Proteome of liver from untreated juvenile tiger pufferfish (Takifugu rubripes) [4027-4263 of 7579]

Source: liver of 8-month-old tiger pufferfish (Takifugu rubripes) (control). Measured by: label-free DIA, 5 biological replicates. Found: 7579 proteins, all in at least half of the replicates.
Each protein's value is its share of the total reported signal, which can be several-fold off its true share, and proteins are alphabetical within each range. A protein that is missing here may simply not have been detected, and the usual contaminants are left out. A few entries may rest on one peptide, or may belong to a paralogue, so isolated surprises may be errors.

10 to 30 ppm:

| gene or accession | protein |
| --- | --- |
| A0A3B5JY61 | Selenoprotein F |
| A0A3B5K0E0 | Serine/threonine-protein phosphatase |
| A0A3B5K5C2 | Transmembrane protein 223 |
| A0A3B5K6G9 | Phosphatidylinositol 3,4,5-trisphosphate 3-phosphatase and dual-specificity protein phosphatase PTEN |
| A0A3B5KCF8 | Nicotinamide riboside kinase 1 |
| A0A3B5KDU2 | STRA6-like |
| A0A3B5KFQ4 | Glucose-6-phosphate isomerase |
| A0A3B5KIB4 | Nucleoporin 37 |
| A0A3B5KJ21 | RNA helicase |
| A0A3B5KNN8 | DNA-directed RNA polymerases I and III subunit RPAC2 |
| A0A3B5KPZ5 | alanine transaminase |
| A0A3B5KSF7 | F-BAR domain only protein 2 |
| A0A674M9X2 | VLIG-type G domain-containing protein |
| A0A674MAM0 | NACHT domain-containing protein |
| A0A674MCB7 | Argonaute RISC catalytic component 3b |
| A0A674MCM2 | NACHT domain-containing protein |
| A0A674MDU2 | Tyrosine-protein kinase |
| A0A674ME71 | Metalloendopeptidase |
| A0A674MHS8 | NACHT domain-containing protein |
| A0A674MI63 | rhomboid protease |
| A0A674MMV7 | LIM and SH3 domain protein 1 |
| A0A674MNH2 | Large ribosomal subunit protein mL43 |
| A0A674MPV5 | Renin receptor |
| A0A674MQ26 | Leucine-rich repeats and calponin homology (CH) domain containing 3 |
| A0A674MQJ2 | ELAV-like protein |
| A0A674MRQ9 | Abl-interactor 2b |
| A0A674MU54 | HECT-type E3 ubiquitin transferase |
| A0A674N0E0 | EGF containing fibulin extracellular matrix protein 2a |
| A0A674N3Y3 | ATP synthase mitochondrial F1 complex assembly factor 1 |
| A0A674N427 | Large ribosomal subunit protein mL54 |
| A0A674N6U5 | Cell death inducing DFFA like effector b |
| A0A674NNB2 | long-chain-fatty-acid--CoA ligase |
| A0A674NR13 | DnaJ (Hsp40) homolog, subfamily C, member 3b |
| A0A674NSK1 | Ig-like domain-containing protein |
| A0A674NVI5 | C2 domain-containing protein |
| A0A674PKW5 | Polymerase (DNA-directed), delta interacting protein 2 |
| A0A674PRW8 | Beta-2-glycoprotein 1 |
| A0A6D2W8Y7 | Retinal G protein coupled receptor b |
| abraxas2 | Abraxas 2, BRISC complex subunit |
| abt1 | Activator of basal transcription 1 |
| acbd6 | Acyl-CoA-binding domain-containing protein 6 |
| ACOT11 | Acyl-coenzyme A thioesterase 11-like |
| acot9 | Acyl-CoA thioesterase 9 |
| AKT1 | RAC-alpha serine/threonine-protein kinase |
| ano10 | Anoctamin |
| ANO6 | Anoctamin |
| AP3S1 | Adaptor related protein complex 3 subunit sigma 1 |
| APLF | Aprataxin and PNKP like factor |
| atg12 | Ubiquitin-like protein ATG12 |
| bbox1 | gamma-butyrobetaine dioxygenase |
| bloc1s1 | Biogenesis of lysosome-related organelles complex 1 subunit 1 |
| BNIP1 | BCL2 interacting protein 1a |
| BRK1 | BRICK1 subunit of SCAR/WAVE actin nucleating complex |
| btd | Biotinidase |
| c1h8orf33 | Chromosome 1 C8orf33 homolog |
| cactin | Splicing factor Cactin |
| Cbx5 | Chromobox protein homolog 5 |
| ccar1 | Cell division cycle and apoptosis regulator 1 |
| cdk13 | Cyclin-dependent kinase 13 |
| cep43 | FGFR1 oncogene partner (FOP) N-terminal dimerisation domain-containing protein |
| CERS2 | Ceramide synthase 2 |
| cgn | Cingulin |
| cherp | Calcium homeostasis endoplasmic reticulum protein |
| cldn2 | Claudin 2 |
| CLPB | ClpB homolog, mitochondrial AAA ATPase chaperonin |
| cmss1 | Cms1 ribosomal small subunit homolog |
| CNIH4 | Protein cornichon homolog 4 |
| CNOT2 | CCR4-NOT transcription complex subunit 2-like |
| cnrip1b | Cannabinoid receptor interacting protein 1b |
| cntfr | Ciliary neurotrophic factor receptor |
| COQ8A | Atypical kinase COQ8A, mitochondrial |
| DCAF7 | DDB1 and CUL4 associated factor 7 |
| dctn3 | Dynactin subunit 3 |
| DDHD2 | DDHD domain containing 2 |
| DHX57 | DEAH (Asp-Glu-Ala-Asp/His) box polypeptide 57 |
| dnttip2 | Deoxynucleotidyltransferase terminal interacting protein 2 |
| dohh | Deoxyhypusine hydroxylase |
| ECHDC1 | Ethylmalonyl-CoA decarboxylase |
| EIF4G3 | Eukaryotic translation initiation factor 4 gamma, 3a |
| ercc2 | DNA 5'-3' helicase |
| exoc3 | Exocyst complex component 3 |
| FAM185A | Family with sequence similarity 185 member A |
| fars2 | phenylalanine--tRNA ligase |
| galnt2 | Polypeptide N-acetylgalactosaminyltransferase |
| GAN | Gigaxonin |
| GIGYF1 | GRB10 interacting GYF protein 1 |
| glmp | Glycosylated lysosomal membrane protein |
| gosr2 | Golgi SNAP receptor complex member 2 |
| gpatch8 | G patch domain containing 8 |
| H2SEZ9 | Conserved oligomeric Golgi complex subunit 8 |
| H2SVZ6 | Kinesin light chain |
| H2TZR1 | YTH domain-containing family protein |
| H2U5S8 | Mitochondrial ribosomal protein S28 |
| H2UDK1 | Caspase a |
| H2V3D6 | tRNA(Met) cytidine acetyltransferase TmcA N-terminal domain-containing protein |
| hspa12b | Heat shock protein family A (Hsp70) member 12B |
| hspbap1 | HSPB1 associated protein 1 |
| hspbp1 | HSPA (Hsp70) binding protein 1 |
| iba57 | Iron-sulfur cluster assembly factor IBA57 |
| IPO13 | Importin-13 |
| ITM2A | Integral membrane protein 2 |
| KDM3B | Lysine-specific demethylase |
| KPNA1 | Importin subunit alpha |
| leo1 | RNA polymerase-associated protein LEO1 |
| lep | Leptin |
| letmd1 | LETM1 domain containing 1 |
| LOC101061129 | Sodium/hydrogen exchanger |
| LOC101062215 | Inactive carboxypeptidase-like protein X2 |
| LOC101062620 | Probable E3 ubiquitin-protein ligase ARI7 |
| LOC101062908 | non-specific protein-tyrosine kinase |
| LOC101062938 | Rho GTPase-activating protein 12 |
| LOC101063317 | DnaJ homolog subfamily A member 3, mitochondrial-like |
| LOC101064750 | Glycosyltransferase family 92 protein |
| LOC101064834 | Paralemmin-1 |
| LOC101066181 | L-serine ammonia-lyase |
| LOC101066868 | SWI/SNF-related matrix-associated actin-dependent regulator of chromatin subfamily E member 1-like |
| LOC101067058 | Granzyme K-like |
| LOC101069139 | Arf-GAP domain and FG repeat-containing protein 2-like |
| LOC101069598 | Nucleobindin-1 |
| LOC101070334 | H-2 class II histocompatibility antigen, E-S beta chain-like |
| LOC101070359 | COMM domain-containing protein 4 |
| LOC101070844 | alanine transaminase |
| LOC101070888 | Myosin light chain kinase, smooth muscle-like |
| LOC101071205 | Ubiquitin carboxyl-terminal hydrolase 46 |
| LOC101071731 | Pre-B-cell leukemia transcription factor-interacting protein 1 |
| LOC101072223 | Anthrax toxin receptor 1-like |
| LOC101072252 | Aldo-keto reductase family 1 member B1-like |
| LOC101073210 | Mitochondrial Rho GTPase |
| LOC101073419 | Alpha-1,3-mannosyl-glycoprotein 2-beta-N-acetylglucosaminyltransferase |
| LOC101073509 | RNA helicase |
| LOC101073689 | Rho-related GTP-binding protein RhoG-like |
| LOC101074267 | Vitamin K-dependent protein Z |
| LOC101074842 | Receptor protein-tyrosine kinase |
| LOC101075059 | ADP-ribosyl cyclase/cyclic ADP-ribose hydrolase |
| LOC101075864 | valine--tRNA ligase |
| LOC101076287 | Rho-related GTP-binding protein RhoG-like |
| LOC101077509 | Rho-related GTP-binding protein RhoA-D-like |
| LOC101078239 | small monomeric GTPase |
| LOC101078557 | ADP-ribosylation factor-binding protein GGA1-like |
| LOC101079261 | AP-1 complex subunit gamma |
| LOC105418743 | BCL2 associated agonist of cell death b |
| LOC105419635 | Apolipoprotein L |
| LOC115251774 | Multiple inositol polyphosphate phosphatase 1 |
| lrrc57 | Leucine rich repeat containing 57 |
| mad1l1 | Mitotic arrest deficient 1 like 1 |
| MAP4K3 | Mitogen-activated protein kinase kinase kinase kinase |
| marchf6 | RING-type E3 ubiquitin transferase |
| MARK2 | non-specific serine/threonine protein kinase |
| MAST4 | non-specific serine/threonine protein kinase |
| me1 | Malic enzyme |
| misp | A-kinase anchor protein 2 C-terminal domain-containing protein |
| Mrpl10 | Large ribosomal subunit protein uL10m |
| mrpl14 | Large ribosomal subunit protein uL14m |
| mrpl38 | Large ribosomal subunit protein mL38 |
| mrpl48 | Mitochondrial ribosomal protein L48 |
| MTFP1 | Mitochondrial fission process protein 1 |
| mthfr | methylenetetrahydrofolate reductase (NADPH) |
| mtres1 | Mitochondrial transcription rescue factor 1 |
| NCK1 | Cytoplasmic protein |
| NHLRC2 | NHL repeat containing 2 |
| NID2 | Nidogen 2a (osteonidogen) |
| noc4l | Nucleolar complex associated 4 homolog |
| nol8 | Nucleolar protein 8 |
| nop16 | Nucleolar protein 16 |
| nudt19 | Acyl-coenzyme A diphosphatase NUDT19 |
| OXSM | 3-oxoacyl-[acyl-carrier-protein] synthase |
| phf3 | PHD finger protein 3 |
| pi4k2a | Phosphatidylinositol 4-kinase type 2 |
| pip4k2a | Phosphatidylinositol 5-phosphate 4-kinase type-2 alpha |
| PIP4K2C | Phosphatidylinositol 5-phosphate 4-kinase type-2 gamma |
| PLA2G12B | Group XIIB secretory phospholipase A2-like protein |
| PLXNA2 | Plexin A2 |
| polr2h | DNA-directed RNA polymerases I, II, and III subunit RPABC3 |
| PPFIBP2 | PPFIA binding protein 2a |
| ppp1r21 | Protein phosphatase 1 regulatory subunit 21 |
| prkci | Protein kinase C |
| pros1 | Vitamin K-dependent protein S |
| prpf38b | Pre-mRNA-splicing factor 38B |
| ptpn12 | protein-tyrosine-phosphatase |
| pycr3 | Pyrroline-5-carboxylate reductase |
| QRSL1 | Glutamyl-tRNA(Gln) amidotransferase subunit A, mitochondrial |
| rabac1 | PRA1 family protein |
| rabgap1l | RAB GTPase activating protein 1 like |
| RAP1GDS1 | Rap1 GTPase-GDP dissociation stimulator 1 |
| RBM26 | RNA binding motif protein 26 |
| RBM27 | RNA binding motif protein 27 |
| rbm28 | RNA binding motif protein 28 |
| reps2 | RALBP1 associated Eps domain containing 2 |
| rint1 | RAD50 interactor 1 |
| rngtt | mRNA-capping enzyme |
| rock2 | Rho-associated protein kinase |
| rrs1 | Ribosome biogenesis regulatory protein |
| sap30l | Sap30-like |
| scyl2 | SCY1 like pseudokinase 2 |
| SEMA4G | Semaphorin-4G |
| sf3b4 | Splicing factor 3b subunit 4 |
| SHC1 | SHC-transforming protein 1 |
| SIN3A | SIN3 transcription regulator family member Aa |
| slc1a4 | Amino acid transporter |
| SPATA20 | Spermatogenesis associated 20 |
| sptlc1 | Serine palmitoyltransferase 1 |
| srfbp1 | Serum response factor-binding protein 1 |
| STEAP3 | STEAP3 metalloreductase |
| stub1 | E3 ubiquitin-protein ligase CHIP |
| SUGP1 | SURP and G-patch domain containing 1 |
| taf5 | TATA-box binding protein associated factor 5 |
| TAOK3 | Serine/threonine-protein kinase TAO3 |
| TBC1D9B | TBC1 domain family member 9B |
| tcf25 | Transcription factor 25 |
| TFCP2 | Transcription factor CP2 |
| thumpd3 | THUMP domain containing 3 |
| tinagl1 | Tubulointerstitial nephritis antigen like 1 |
| tiprl | TIP41-like protein |
| tmem177 | Transmembrane protein 177 |
| tmem199 | Transmembrane protein 199 |
| tmem205 | Transmembrane protein 205 |
| TMEM266 | Transmembrane protein 266-like |
| tmem30a | Cell cycle control protein |
| trappc12 | Trafficking protein particle complex 12 |
| trappc13 | Trafficking protein particle complex subunit 13 |
| trappc2l | Trafficking protein particle complex subunit 2-like protein |
| trappc5 | Trafficking protein particle complex subunit 5 |
| TRAPPC8 | Trafficking protein particle complex 8 |
| trmt112 | Multifunctional methyltransferase subunit TRM112-like protein |
| TSC2 | TSC complex subunit 2 |
| ube2j1 | E2 ubiquitin-conjugating enzyme |
| ube2k | E2 ubiquitin-conjugating enzyme |
| UHRF2 | E3 ubiquitin-protein ligase UHRF |
| unc93b1 | Unc-93 homolog B1, TLR signaling regulator |
| upf3b | UPF3B regulator of nonsense mediated mRNA decay |
| vps41 | Vacuolar protein sorting-associated protein 41 homolog |
| wdr75 | WD repeat domain 75 |
| WFS1 | Wolframin ER transmembrane glycoprotein |
| wtap | Pre-mRNA-splicing regulator WTAP |
| xpo4 | Exportin-4 |
| zc3hc1 | Zinc finger C3HC-type containing 1 |
| zranb2 | Zinc finger Ran-binding domain-containing protein 2 |